== Homo sapiens MGA (MAX gene-associated protein) (entries 1 to 191 of 383) ==

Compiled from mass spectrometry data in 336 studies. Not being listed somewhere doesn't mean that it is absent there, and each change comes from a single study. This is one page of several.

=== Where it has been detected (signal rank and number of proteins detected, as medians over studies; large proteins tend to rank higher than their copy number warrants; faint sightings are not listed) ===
- JJN-3 cells  #500 of 8400 (1 study)
- NCI-H929 cells  #600 of 8500 (1 study)
- KBM-7 cells  #660 of 7500 (1 study)
- D283 Med cells  #820 of 9600 (1 study)
- RC-K8 cells  #830 of 7800 (1 study)
- K029A cells  #880 of 6600 (1 study)
- OCI-Ly1 cells  #1200 of 7900 (1 study)
- naive pluripotent stem cells  #960 of 4300 (1 study)
- BT-20 cells  #1400 of 8100 (1 study)
- embryoid bodies  #1400 of 7200 (1 study)
- SK-MEL-28 cells  #1900 of 11000 (1 study)
- NALM-6 cells  #1600 of 8100 (1 study)
- pancreatic duct-like organoids  #1100 of 3900 (1 study)
- colon cancer cells  #1400 of 6100 (1 study)
- embryonic stem cells  #1700 of 8000 (4 studies, 1300 to 2100)
- Flp-In 293 cells  #1700 of 7700 (1 study)
- SK-BR-3 cells  #1700 of 5700 (2 studies, 1500 to 1900)
- KYSE-270 cells  #2100 of 8300 (1 study)
- MCF10A cells  #2000 of 7400 (3 studies, 980 to 5700)
- Merkel cell carcinoma xenograft tumor (Homo sapiens with Mus musculus)  #2400 of 11000 (1 study)
- Mast97 cells  #2300 of 8700 (1 study)
- B-ALL cells  #1000 of 1800 (1 study)
- OV231 cells  #2100 of 7200 (1 study)
- MOLT-4 cells  #1800 of 5600 (2 studies, 910 to 2700)
- renal proximal tubular epithelial cells (Homo sapiens with BK polyomavirus)  #2100 of 7500 (1 study)
- PEO1 cells  #1900 of 6300 (1 study)
- LM2 cells  #2100 of 7400 (1 study)
- SCaBER cells  #1800 of 5400 (1 study)
- MDA-MB-231-LM2 cells  #1900 of 5600 (1 study)
- cultured breast cell line  #2100 of 6900 (1 study)
- Huh7 cells  #2200 of 7600 (5 studies, 2000 to 5000)
- renal proximal tubular epithelial cells  #2200 of 7500 (1 study)
- 293T cells  #2200 of 7600 (1 study)
- Huh7 cells (Homo sapiens with Severe acute respiratory syndrome coronavirus 2)  #2200 of 7600 (1 study)
- 293T cells (Homo sapiens with Severe acute respiratory syndrome coronavirus 2)  #2300 of 7600 (1 study)
- SW620 cells  #2200 of 7200 (2 studies, 1400 to 3100)
- MAST109 cells  #2500 of 8700 (1 study)
- urothelial cells (Homo sapiens with BK polyomavirus)  #2300 of 7500 (1 study)
- HAP1 cells  #2300 of 7200 (8 studies, middle half 1700 to 3100)
- Huh7 cells (Homo sapiens with MERS coronavirus)  #2300 of 6900 (1 study)
- SKOV3-IP1 cells  #2200 of 6300 (1 study)
- Flp-In T-REx 293 cells  #2600 of 8300 (1 study)
- MDA-MB-231 cells  #2500 of 7700 (7 studies, 1700 to 6400)
- KCNR cells  #2700 of 8700 (1 study)
- urothelial cells  #2500 of 7500 (1 study)
- T-ALL cells  #2500 of 7500 (1 study)
- 1321N1 cells  #3100 of 11000 (1 study)
- SU.86.86 cells  #2700 of 7900 (1 study)
- iPSC-derived neural cells  #2800 of 8300 (1 study)
- A375R cells  #2300 of 5600 (1 study)
- iPSC-derived neuronal cells  #2700 of 7600 (1 study)
- CD4+ T cells  #2700 of 7700 (1 study)
- HT-1080 cells  #2900 of 8500 (2 studies, 2600 to 3200)
- iPSC-derived cardiomyocytes  #3400 of 11000 (1 study)
- CD34+ hematopoietic stem/progenitor cells  #2700 of 7000 (1 study)
- SNU-C5 cells (Homo sapiens with Escherichia coli)  #3100 of 9100 (1 study)
- Huh7 cells (Homo sapiens with SARS coronavirus)  #2600 of 6500 (1 study)
- LS180 cells  #3400 of 11000 (1 study)
- HCT116 cells  #2800 of 7300 (12 studies, middle half 2400 to 3800)
- MDA-MB-468 cells  #2700 of 6700 (3 studies, 1600 to 4400)
- KM12L4a cells  #2500 of 5600 (1 study)
- foreskin fibroblasts  #2800 of 7200 (1 study)
- THP-1 macrophages (Homo sapiens with Vaccinia virus)  #2800 of 7200 (1 study)
- osteosarcoma cells  #2800 of 7100 (1 study)
- SH-SY5Y cells  #3000 of 7500 (12 studies, middle half 2300 to 3500)
- MM.1S cells  #3000 of 7600 (2 studies, 1200 to 4800)
- SNU-C5 cells  #3100 of 8000 (1 study)
- HT-29 cells  #3100 of 8300 (4 studies, 890 to 5200)
- THP-1 cells  #2700 of 5900 (6 studies, 970 to 4200)
- SK-OV-3 cells  #2200 of 3900 (1 study)
- SK-MEL-239 cells  #2400 of 4700 (1 study)
- stem cell-derived cerebral organoids  #2600 of 5600 (1 study)
- U937 cells  #3000 of 7300 (1 study)
- pancreatic stellate cells  #2300 of 4200 (1 study)
- AML cells  #2700 of 5800 (2 studies, 2200 to 3200)
- Hep3B2.1-7 cells  #2900 of 6600 (1 study)
- HEK293 cells  #3000 of 7100 (24 studies, middle half 2700 to 3500)
- BT-549 cells  #3200 of 7500 (1 study)
- A549 cells (Homo sapiens with Influenza A virus)  #3400 of 8600 (3 studies, 2600 to 5200)
- LS1034 cells  #3200 of 7900 (1 study)
- BT-474 cells  #3200 of 7700 (2 studies, 2000 to 4400)
- giant cell tumor of bone cells  #3100 of 7000 (1 study)
- A375 cells  #2900 of 6200 (5 studies, 1600 to 4200)
- MD55A3 cells  #3300 of 7700 (1 study)
- BeWo b30 cells  #2400 of 4000 (1 study)
- OPM-2 cells  #3400 of 8100 (1 study)
- liver  #2900 of 5900 (2 studies, 2800 to 3000)
- N/TERT-1 keratinocytes  #3200 of 6900 (1 study)
- tonsil  #2700 of 5000 (1 study)
- SNU-423 cells  #3100 of 6600 (1 study)
- OVCAR-3 cells  #3600 of 8700 (2 studies, 2300 to 4900)
- 22Rv1 cells  #3100 of 6600 (2 studies, 2400 to 3900)
- trophectoderm-like cells  #3600 of 8600 (1 study)
- cancer cell lines  #3200 of 6900 (2 studies, 2200 to 4300)
- cultured cancer cells  #3600 of 8300 (1 study)
- blastocyst  #3000 of 5800 (1 study)
- HFFF-TERT fibroblasts (Homo sapiens with human cytomegalovirus)  #3400 of 7300 (1 study)
- T2 cells  #2700 of 4700 (1 study)
- hTERT RPE-1 cells  #2500 of 3800 (1 study)
- K562 cells  #3400 of 7100 (11 studies, middle half 2200 to 4700)
- LP-1 cells  #3700 of 8100 (1 study)
- SCC13 cells  #2700 of 4400 (1 study)
- iPSC-derived neurons  #3200 of 6300 (2 studies, 2900 to 3600)
- HEK293T cells  #3400 of 7100 (19 studies, middle half 2600 to 4100)
- Kasumi-1 cells  #2600 of 4200 (1 study)
- GP2d cells  #3400 of 6700 (1 study)
- colorectal cancer organoids  #3200 of 6200 (1 study)
- induced pluripotent stem cells  #3600 of 7800 (12 studies, middle half 2900 to 4400)
- NCI-H1568 cells  #3500 of 7200 (1 study)
- SUM159PT cells  #3300 of 6400 (3 studies, 2300 to 3500)
- SK-N-BE(2) cells (Homo sapiens with Human alphaherpesvirus 3)  #3100 of 5600 (1 study)
- TEX cells  #3500 of 6800 (1 study)
- MCF7 and T47D cells  #3700 of 7400 (1 study)
- PANC-1 cells  #3800 of 7800 (3 studies, 3200 to 5000)
- osteoblasts  #3600 of 7100 (1 study)
- HCT-15 cells  #3100 of 5400 (1 study)
- OCI-AML3 cells  #3100 of 5200 (2 studies, 2200 to 4000)
- HFFF-TERT fibroblasts (Homo sapiens with Human betaherpesvirus 5)  #3600 of 7000 (2 studies, 3500 to 3700)
- OCI-AML2 cells  #2900 of 4400 (1 study)
- 2-cell embryo  #3400 of 6100 (1 study)
- germinal vesicle oocytes  #3300 of 6000 (1 study)
- ERα-CALUX cells  #3000 of 4700 (1 study)
- HEK293 Flp-In cells  #4000 of 8400 (1 study)
- RD cells  #3900 of 7700 (2 studies, 3300 to 4400)
- NB1 cells  #4000 of 8300 (2 studies, 3400 to 4700)
- MCF7 cells  #3700 of 7000 (10 studies, middle half 3200 to 4000)
- mesenchymal stem cells  #3700 of 6900 (2 studies, 3200 to 4300)
- PSN1 cells  #4300 of 8900 (1 study)
- A549 cells  #3800 of 7100 (10 studies, middle half 2100 to 4500)
- SW480 cells  #3800 of 7200 (4 studies, 3200 to 5000)
- bone marrow mesenchymal stem cells  #3800 of 7100 (1 study)
- VL-17A cells  #3600 of 6100 (1 study)
- Ishikawa cells  #3800 of 6800 (1 study)
- induced neurons  #4100 of 7800 (2 studies, 1900 to 6300)
- HaCaT cells  #4200 of 8400 (3 studies, 2300 to 5300)
- SK-N-BE(2) cells  #3700 of 6600 (2 studies, 2500 to 5000)
- A549-ACE2 cells (Homo sapiens with Severe acute respiratory syndrome coronavirus 2)  #3700 of 6300 (1 study)
- U2OS cells  #4000 of 7400 (9 studies, middle half 3200 to 4300)
- MV4-11 cells  #4000 of 7400 (3 studies, 2600 to 5200)
- hepatic stellate cells  #3700 of 6400 (1 study)
- A549-ACE2 cells  #3700 of 6300 (1 study)
- HepG2 cells  #4100 of 7800 (9 studies, middle half 2700 to 4500)
- HMC3 cells  #4200 of 8100 (2 studies, 3700 to 4700)
- Ewing sarcoma cells  #4100 of 7300 (1 study)
- pluripotent stem cells  #3600 of 5600 (1 study)
- RKO cells  #4000 of 7000 (5 studies, 2500 to 4400)
- HaCaT cells (Homo sapiens with Human alphaherpesvirus 1)  #3600 of 5800 (1 study)
- SW1990 cells  #4000 of 7000 (1 study)
- KM12 cells  #3900 of 6700 (1 study)
- breast tumor  #3900 of 6700 (1 study)
- iPSC-derived microglia  #4000 of 6700 (2 studies, 3500 to 4400)
- COR-L24 cells  #4500 of 8500 (1 study)
- iPSC-derived macrophages  #4600 of 9100 (1 study)
- T-REx-293 cells  #4100 of 7100 (2 studies, 3500 to 4600)
- neural progenitor cells  #4200 of 7500 (2 studies, 3900 to 4500)
- MIA PaCa-2 cells  #3900 of 6500 (4 studies, 3100 to 5500)
- OV81.2 cells  #4100 of 7200 (1 study)
- A-498 cells  #4200 of 7400 (1 study)
- fibroblasts  #4200 of 7300 (1 study)
- Jurkat cells  #4400 of 8100 (4 studies, 560 to 5000)
- MM6 cells  #3800 of 5900 (1 study)
- fibroblasts (Homo sapiens with Murine respirovirus)  #4300 of 7300 (1 study)
- HEL92.1.7 cells  #3800 of 5800 (1 study)
- TIG-3 cells  #4100 of 6700 (1 study)
- QBI-293 cells  #4300 of 7000 (1 study)
- PC-3 cells  #4500 of 7600 (3 studies, 3000 to 5600)
- skin tumor  #4100 of 6500 (1 study)
- EBC-1 cells  #4300 of 7100 (1 study)
- LS174T cells  #4000 of 6000 (1 study)
- BE(2)-C cells  #4500 of 7400 (1 study)
- tumor  #4100 of 6200 (1 study)
- hESC-derived organoids  #4400 of 7200 (1 study)
- VCaP cells  #4400 of 7100 (1 study)
- kidney tubular epithelial cells  #5100 of 9200 (1 study)
- UT-7 cells  #4100 of 5900 (1 study)
- Mono-Mac-6 cells  #4100 of 6000 (1 study)
- EOL-1 cells  #4100 of 5900 (1 study)
- EA.hy926 cells  #4800 of 7900 (2 studies, 4300 to 5200)
- SET-2 cells  #4100 of 5900 (1 study)
- bone marrow plasma cells  #4100 of 5900 (1 study)
- medulloblastoma  #4700 of 7700 (2 studies, 4000 to 5500)
- DAOY cells  #4600 of 7000 (1 study)
- Ramos cells  #4600 of 6600 (1 study)
- cardiac organoids  #4600 of 6600 (1 study)
- DLD-1 cells  #5500 of 9300 (2 studies, 5100 to 5800)
- MEG-01 cells  #4900 of 7300 (2 studies, 4700 to 5000)
- Calu-3 cells  #4900 of 7400 (1 study)
- LNCaP cells  #4700 of 6700 (3 studies, 4200 to 5800)
- NCI-H660 cells  #5600 of 9500 (1 study)
- NCI-H1975 cells  #5100 of 7900 (1 study)
- SaOS-2 cells  #4900 of 7000 (1 study)